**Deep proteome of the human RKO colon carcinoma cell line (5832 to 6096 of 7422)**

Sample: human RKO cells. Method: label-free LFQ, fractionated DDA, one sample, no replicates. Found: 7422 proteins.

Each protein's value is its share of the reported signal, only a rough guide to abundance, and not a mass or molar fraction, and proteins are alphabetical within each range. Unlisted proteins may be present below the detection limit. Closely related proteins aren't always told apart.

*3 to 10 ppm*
• A8K6D4, NAD kinase
• A8K818, DNA-directed RNA polymerase I subunit RPA34
• ADAM15, Disintegrin and metalloproteinase domain-containing protein 15 [Q13444]
• AFF1, AF4/FMR2 family member 1 [P51825]
• AIRIM, AFG2-interacting ribosome maturation factor [Q9NX04]
• ALMS1, Centrosome-associated protein ALMS1 [Q8TCU4]
• AP5S1, AP-5 complex subunit sigma-1 [Q9NUS5]
• APOBEC3G, DNA dC->dU-editing enzyme APOBEC-3G [Q9HC16]
• ARHGAP11A, Rho GTPase-activating protein 11A [Q6P4F7]
• ARL14EP, ARL14 effector protein [Q8N8R7]
• ASDURF, ASNSD1 upstream open reading frame protein [L0R819]
• ATAT1, Alpha-tubulin N-acetyltransferase 1 [Q5SQI0]
• ATG13, Autophagy-related protein 13 [O75143]
• ATP1A3, Sodium/potassium-transporting ATPase subunit alpha-3 [P13637]
• B2R8U0, cDNA, FLJ94063, highly similar to Homo sapiens activating transcription factor 7 (ATF7), mRNA
• B3GALT6, Beta-1,3-galactosyltransferase 6 [Q96L58]
• B4DHM5, Phosphoglycerate kinase
• B4DJI3, Beta-2-microglobulin
• B4DRL6, cDNA FLJ61354, highly similar to Homo sapiens activating transcription factor 7 interacting protein (ATF7IP), mRNA
• BAD, Bcl2-associated agonist of cell death [Q92934]
• BCORL1, BCL-6 corepressor-like protein 1 [Q5H9F3]
• BDP1, Transcription factor TFIIIB component B'' homolog [A6H8Y1]
• BMP2K, BMP-2-inducible protein kinase [Q9NSY1]
• BRCA1, Breast cancer type 1 susceptibility protein [P38398]
• BRMS1L, Breast cancer metastasis-suppressor 1-like protein [Q5PSV4]
• BRWD1, Bromodomain and WD repeat-containing protein 1 [Q9NSI6]
• BTBD9, BTB/POZ domain-containing protein 9 [Q96Q07]
• C1orf174, UPF0688 protein C1orf174 [Q8IYL3]
• CALCOCO1, Calcium-binding and coiled-coil domain-containing protein 1 [Q9P1Z2]
• CASP9, Caspase-9 [P55211]
• CAVIN3, Caveolae-associated protein 3 [Q969G5]
• CBR4, 3-oxoacyl-[acyl-carrier-protein] reductase [Q8N4T8]
• CCDC91, Coiled-coil domain-containing protein 91 [Q7Z6B0]
• CCN1, CCN family member 1 [O00622]
• CD46, Membrane cofactor protein [P15529]
• CEP112, Centrosomal protein of 112 kDa [Q8N8E3]
• CEP152, Centrosomal protein of 152 kDa [O94986]
• CEP164, Centrosomal protein of 164 kDa [Q9UPV0]
• CEP350, Centrosome-associated protein 350 [Q5VT06]
• CEP78, Centrosomal protein of 78 kDa [Q5JTW2]
• CES2, Cocaine esterase [O00748]
• CHPF2, Chondroitin sulfate glucuronyltransferase [Q9P2E5]
• CIC, Protein capicua homolog [I3L2J0]
• CLDND1, Claudin domain-containing protein 1 [Q9NY35]
• CLTCL1, Clathrin heavy chain 2 [P53675]
• CRTC1, CREB-regulated transcription coactivator 1 [Q6UUV9]
• CRTC2, CREB-regulated transcription coactivator 2 [Q53ET0]
• CYLD, Ubiquitin carboxyl-terminal hydrolase CYLD [Q9NQC7]
• CYTH1, Cytohesin-1 [Q15438]
• DDHD2, Triacylglycerol hydrolase DDHD2 [O94830]
• DDX11L8, Putative ATP-dependent DNA helicase DDX11-like protein 8 [A8MPP1]
• DEPDC7, DEP domain-containing protein 7 [Q96QD5]
• DHX32, Putative pre-mRNA-splicing factor ATP-dependent RNA helicase DHX32 [Q7L7V1]
• DNAJC30, DnaJ homolog subfamily C member 30, mitochondrial [Q96LL9]
• DOCK10, Dedicator of cytokinesis protein 10 [Q96BY6]
• DOCK4, Dedicator of cytokinesis protein 4 [Q8N1I0]
• DOLPP1, Dolichyldiphosphatase 1 [Q86YN1]
• EHBP1, EH domain-binding protein 1 [Q8NDI1]
• ELK1, ETS domain-containing protein Elk-1 [P19419]
• ERMP1, Endoplasmic reticulum metallopeptidase 1 [Q7Z2K6]
• FA2H, Fatty acid 2-hydroxylase [Q7L5A8]
• FADS3, Fatty acid desaturase 3 [Q9Y5Q0]
• FAM133B/FAM133A, Protein FAM133B [Q5BKY9]
• FAM193A, Protein FAM193A [P78312]
• FAM234A, Protein FAM234A [Q9H0X4]
• FBH1, F-box DNA helicase 1 [Q8NFZ0]
• FBRSL1, Fibrosin-1-like protein [Q9HCM7]
• FBXL15, F-box/LRR-repeat protein 15 [Q9H469]
• FBXL19, F-box/LRR-repeat protein 19 [Q6PCT2]
• FBXL20, F-box/LRR-repeat protein 20 [Q96IG2]
• FBXO44, F-box protein 44 [B7Z1P2]
• FBXO5, F-box only protein 5 [Q9UKT4]
• FCHSD1, F-BAR and double SH3 domains protein 1 [Q86WN1]
• FGD1, FYVE, RhoGEF and PH domain-containing protein 1 [P98174]
• FIG4, Polyphosphoinositide phosphatase [Q92562]
• FKBP14, Peptidyl-prolyl cis-trans isomerase FKBP14 [Q9NWM8]
• FPGT, Fucose-1-phosphate guanylyltransferase [O14772]
• GALT, Galactose-1-phosphate uridylyltransferase [P07902]
• GGNBP2, Gametogenetin-binding protein 2 [Q9H3C7]
• GLMP, Glycosylated lysosomal membrane protein [Q8WWB7]
• GM2A, Ganglioside GM2 activator [P17900]
• GNB1L, Guanine nucleotide-binding protein subunit beta-like protein 1 [Q9BYB4]
• GRAMD1A, Protein Aster-A [Q96CP6]
• GTF2H5, General transcription factor IIH subunit 5 [Q6ZYL4]
• GYG2, Glycogenin-2 [O15488]
• HGFAC, Hepatocyte growth factor activator serine protease [Q04756]
• HMGCR, 3-hydroxy-3-methylglutaryl-coenzyme A reductase [P04035]
• HMGXB4, HMG domain-containing protein 4 [Q9UGU5]
• IBTK, Inhibitor of Bruton tyrosine kinase [Q9P2D0]
• IGFBP6, Insulin-like growth factor-binding protein 6 [P24592]
• IL13RA2, Interleukin-13 receptor subunit alpha-2 [Q14627]
• IL6ST, Interleukin-6 receptor subunit beta [P40189]
• ING3, Inhibitor of growth protein 3 [Q9NXR8]
• INIP, SOSS complex subunit C [Q9NRY2]
• INO80C, INO80 complex subunit C [Q6PI98]
• KANK1, KN motif and ankyrin repeat domain-containing protein 1 [Q14678]
• KANK2, KN motif and ankyrin repeat domain-containing protein 2 [Q63ZY3]
• KCNK1, Potassium channel subfamily K member 1 [O00180]
• KCT2, Keratinocyte-associated transmembrane protein 2 [Q8NC54]
• KCTD20, BTB/POZ domain-containing protein KCTD20 [Q7Z5Y7]
• KDM4A, Lysine-specific demethylase 4A [O75164]
• KDM5A, Lysine-specific demethylase 5A [P29375]
• KDM5B, Lysine-specific demethylase 5B [Q9UGL1]
• KDM6B, Lysine-specific demethylase 6B [O15054]
• KHNYN, Protein KHNYN [O15037]
• KIFC3, Kinesin-like protein KIFC3 [Q9BVG8]
• KMT2B, Histone-lysine N-methyltransferase 2B [Q9UMN6]
• LENG8, Leukocyte receptor cluster member 8 [Q96PV6]
• LIAS, Lipoyl synthase, mitochondrial [O43766]
• LIMK1, LIM domain kinase 1 [P53667]
• LIPA, Lysosomal acid lipase/cholesteryl ester hydrolase [P38571]
• LRRC14, Leucine-rich repeat-containing protein 14 [Q15048]
• LYRM2, LYR motif-containing protein 2 [Q9NU23]
• MACO1, Macoilin [Q8N5G2]
• MAF1, Repressor of RNA polymerase III transcription MAF1 homolog [Q9H063]
• MAFF, Transcription factor MafF [Q9ULX9]
• MAPKBP1, Mitogen-activated protein kinase-binding protein 1 [O60336]
• MBD1, Methyl-CpG-binding domain protein 1 [Q9UIS9]
• MCOLN1, Mucolipin-1 [Q9GZU1]
• METTL5, rRNA N(6)-adenosine-methyltransferase METTL5 [Q9NRN9]
• METTL9, Protein-L-histidine N-pros-methyltransferase [Q9H1A3]
• MIEF1, Mitochondrial dynamics protein MIEF1 [Q9NQG6]
• MIER3, Mesoderm induction early response protein 3 [Q7Z3K6]
• MINDY1, Ubiquitin carboxyl-terminal hydrolase MINDY-1 [Q8N5J2]
• MON2, Protein MON2 homolog [Q7Z3U7]
• MTSS2, Protein MTSS 2 [Q765P7]
• NAGA, Alpha-N-acetylgalactosaminidase [P17050]
• NDUFAF6, NADH dehydrogenase (ubiquinone) complex I, assembly factor 6 [Q330K2]
• NDUFC1, NADH dehydrogenase [ubiquinone] 1 subunit C1, mitochondrial [O43677]
• NFAT5, Nuclear factor of activated T-cells 5 [O94916]
• NFIB, Nuclear factor 1 B-type [O00712]
• NIPA1, Magnesium transporter NIPA1 [Q7RTP0]
• NIPSNAP3A, Protein NipSnap homolog 3A [Q9UFN0]
• NKTR, NK-tumor recognition protein [P30414]
• NMT2, Glycylpeptide N-tetradecanoyltransferase 2 [O60551]
• NOTCH3, Neurogenic locus notch homolog protein 3 [Q9UM47]
• NPRL3, GATOR1 complex protein NPRL3 [Q12980]
• NR2C1, Nuclear receptor subfamily 2 group C member 1 [P13056]
• NUBPL, Iron-sulfur cluster transfer protein NUBPL [Q8TB37]
• NUDT12, NAD-capped RNA hydrolase NUDT12 [Q9BQG2]
• OTUD5, OTU domain-containing protein 5 [Q96G74]
• PACSIN1, Protein kinase C and casein kinase substrate in neurons protein 1 [Q9BY11]
• PAN3, PAB-dependent poly(A)-specific ribonuclease subunit PAN3 [A0A0C4DFZ9]
• PARP12, Protein mono-ADP-ribosyltransferase PARP12 [Q9H0J9]
• PCBP2, Poly(rC) binding protein 2 [F8VRH0]
• PCBP4, Poly(rC)-binding protein 4 [P57723]
• PCGF2, Polycomb group RING finger protein 2 [P35227]
• PDE4B, 3',5'-cyclic-AMP phosphodiesterase 4B [Q07343]
• PDE6D, Retinal rod rhodopsin-sensitive cGMP 3',5'-cyclic phosphodiesterase subunit delta [O43924]
• PDK3, [Pyruvate dehydrogenase (acetyl-transferring)] kinase isozyme 3, mitochondrial [Q15120]
• PDP2, [Pyruvate dehydrogenase [acetyl-transferring]]-phosphatase 2, mitochondrial [Q9P2J9]
• PDSS2, All trans-polyprenyl-diphosphate synthase PDSS2 [Q86YH6]
• PHACTR2, Phosphatase and actin regulator 2 [O75167]
• PI4K2B, Phosphatidylinositol 4-kinase type 2-beta [Q8TCG2]
• PIK3CB, Phosphatidylinositol 4,5-bisphosphate 3-kinase catalytic subunit beta isoform [P42338]
• PLAAT3, Phospholipase A and acyltransferase 3 [P53816]
• PLCL2, Inactive phospholipase C-like protein 2 [Q9UPR0]
• PLEKHA2, Pleckstrin homology domain-containing family A member 2 [Q9HB19]
• PLEKHJ1, Pleckstrin homology domain-containing family J member 1 [Q9NW61]
• PLEKHO2, Pleckstrin homology domain-containing family O member 2 [Q8TD55]
• POGLUT1, Protein O-glucosyltransferase 1 [Q8NBL1]
• POLG2, DNA polymerase subunit gamma-2 [Q9UHN1]
• PPIC, Peptidyl-prolyl cis-trans isomerase C [P45877]
• PPP1R13B, Apoptosis-stimulating of p53 protein 1 [Q96KQ4]
• PPP1R16A, Protein phosphatase 1 regulatory subunit 16A [Q96I34]
• PPP1R3D, Protein phosphatase 1 regulatory subunit 3D [O95685]
• PPP3CC, Serine/threonine-protein phosphatase 2B catalytic subunit gamma isoform [P48454]
• PRAME, Melanoma antigen preferentially expressed in tumors [P78395]
• PRR12, Proline-rich protein 12 [Q9ULL5]
• PTCD2, Pentatricopeptide repeat-containing protein 2, mitochondrial [Q8WV60]
• PTTG1/PTTG2, Securin [O95997]
• PXK, PX domain-containing protein kinase-like protein [Q7Z7A4]
• Q8IUI2, MAZ protein
• RAB15, Ras-related protein Rab-15 [P59190]
• RAB27B, Ras-related protein Rab-27B [O00194]
• RAB43, Ras-related protein Rab-43 [Q86YS6]
• RAD51C, DNA repair protein RAD51 homolog 3 [O43502]
• RALGAPA1, Ral GTPase-activating protein subunit alpha-1 [Q6GYQ0]
• RAPGEF6, Rap guanine nucleotide exchange factor 6 [Q8TEU7]
• RASAL2, Ras GTPase-activating protein nGAP [Q9UJF2]
• RAVER2, Ribonucleoprotein PTB-binding 2 [Q9HCJ3]
• RC3H1, Roquin-1 [Q5TC82]
• RERE, Arginine-glutamic acid dipeptide repeats protein [Q9P2R6]
• RESDA1, Cadherin EGF LAG seven-pass G-type receptor 3 [Q5Y190]
• RLF, Zinc finger protein Rlf [Q13129]
• RNF5, E3 ubiquitin-protein ligase RNF5 [Q99942]
• RNFT1, E3 ubiquitin-protein ligase RNFT1 [Q5M7Z0]
• RPGR, X-linked retinitis pigmentosa GTPase regulator [Q92834]
• RPL39/RPL39P5, Large ribosomal subunit protein eL39 [P62891]
• RPP14, Ribonuclease P protein subunit p14 [O95059]
• RPP21, Ribonuclease P protein subunit p21 [Q9H633]
• RREB1, Ras-responsive element-binding protein 1 [Q92766]
• SATB1, DNA-binding protein SATB1 [Q01826]
• SBF2, Myotubularin-related protein 13 [Q86WG5]
• SDHAF4, Succinate dehydrogenase assembly factor 4, mitochondrial [Q5VUM1]
• SELENOK, Selenoprotein K [Q9Y6D0]
• SELENOM, Selenoprotein M [Q8WWX9]
• SENP6, Sentrin-specific protease 6 [Q9GZR1]
• SGF29, SAGA-associated factor 29 [Q96ES7]
• SGSH, N-sulphoglucosamine sulphohydrolase [P51688]
• SHB, SH2 domain-containing adapter protein B [Q15464]
• SIRT7, NAD-dependent protein deacetylase sirtuin-7 [Q9NRC8]
• SLC16A2, Monocarboxylate transporter 8 [P36021]
• SLC25A29, Mitochondrial basic amino acids transporter [Q8N8R3]
• SLC30A6, Zinc transporter 6 [Q6NXT4]
• SLC35A2, UDP-galactose translocator [P78381]
• SLC35C1, GDP-fucose transporter 1 [Q96A29]
• SLC37A1, Glucose-6-phosphate exchanger SLC37A1 [P57057]
• SLC37A4, Glucose-6-phosphate exchanger SLC37A4 [O43826]
• SLC39A3, Zinc transporter ZIP3 [Q9BRY0]
• SLC7A6, Y+L amino acid transporter 2 [Q92536]
• SMYD4, Protein-lysine N-methyltransferase SMYD4 [Q8IYR2]
• SNAPC2, snRNA-activating protein complex subunit 2 [Q13487]
• SNAPC3, snRNA-activating protein complex subunit 3 [Q92966]
• SNX24, Sorting nexin-24 [Q9Y343]
• SPG11, Spatacsin [Q96JI7]
• SPIRE1, Protein spire homolog 1 [Q08AE8]
• SPPL2A, Signal peptide peptidase-like 2A [Q8TCT8]
• SPRED2, Sprouty-related, EVH1 domain-containing protein 2 [Q7Z698]
• SREK1IP1, Protein SREK1IP1 [Q8N9Q2]
• SS18, Protein SSXT [Q15532]
• SSH1, Protein phosphatase Slingshot homolog 1 [Q8WYL5]
• SSX2IP, Afadin- and alpha-actinin-binding protein [Q9Y2D8]
• SUPT20H, Transcription factor SPT20 homolog [Q8NEM7]
• SUV39H2, Histone-lysine N-methyltransferase SUV39H2 [Q9H5I1]
• TAF3, Transcription initiation factor TFIID subunit 3 [Q5VWG9]
• TAOK2, Serine/threonine-protein kinase TAO2 [Q9UL54]
• TICRR, Treslin [Q7Z2Z1]
• TIFA, TRAF-interacting protein with FHA domain-containing protein A [Q96CG3]
• TLE1, Transducin-like enhancer protein 1 [Q04724]
• TLK1, Serine/threonine-protein kinase tousled-like 1 [Q9UKI8]
• TMEM128, Transmembrane protein 128 [Q5BJH2]
• TMEM141, Transmembrane protein 141 [Q96I45]
• TMEM184C, Transmembrane protein 184C [Q9NVA4]
• TMEM41A, Transmembrane protein 41A [Q96HV5]
• TMEM9B, Transmembrane protein 9B [Q9NQ34]
• TNFRSF10D, Tumor necrosis factor receptor superfamily member 10D [Q9UBN6]
• TNIK, TRAF2 and NCK-interacting protein kinase [Q9UKE5]
• TOMM40L, Mitochondrial import receptor subunit TOM40B [Q969M1]
• TRAM2, Translocating chain-associated membrane protein 2 [Q15035]
• TRAPPC2/TRAPPC2B, Trafficking protein particle complex subunit 2 [P0DI81]
• TRIAP1, TP53-regulated inhibitor of apoptosis 1 [O43715]
• TRIM38, E3 ubiquitin-protein ligase TRIM38 [O00635]
• UBE2E3, Ubiquitin-conjugating enzyme E2 E3 [Q969T4]
• UBE2F, NEDD8-conjugating enzyme UBE2F [Q969M7]
• UGCG, Ceramide glucosyltransferase [Q16739]
• UGGT2, UDP-glucose:glycoprotein glucosyltransferase 2 [Q9NYU1]
• UNK, RING finger protein unkempt homolog [Q9C0B0]
• USF2, Upstream stimulatory factor 2 [Q15853]
• USP37, Ubiquitin carboxyl-terminal hydrolase 37 [Q86T82]
• VCPKMT, Protein N-lysine methyltransferase METTL21D [Q9H867]
• VPS37C, Vacuolar protein sorting-associated protein 37C [A5D8V6]
• VRK3, Serine/threonine-protein kinase VRK3 [Q8IV63]
• WDR83, WD repeat domain-containing protein 83 [Q9BRX9]
• WRAP53, Telomerase Cajal body protein 1 [Q9BUR4]
• WRN, Bifunctional 3'-5' exonuclease/ATP-dependent helicase WRN [Q14191]
• WWP1, NEDD4-like E3 ubiquitin-protein ligase WWP1 [Q9H0M0]
• WWTR1, WW domain-containing transcription regulator protein 1 [Q9GZV5]
• ZBTB24, Zinc finger and BTB domain-containing protein 24 [O43167]
• ZBTB33, Transcriptional regulator Kaiso [Q86T24]
• ZFAND3, AN1-type zinc finger protein 3 [Q9H8U3]
• ZHX3, Zinc fingers and homeoboxes protein 3 [Q9H4I2]
• ZNF22, Zinc finger protein 22 [P17026]
• ZNF618, Zinc finger protein 618 [Q5T7W0]
• ZZZ3, ZZ-type zinc finger-containing protein 3 [Q8IYH5]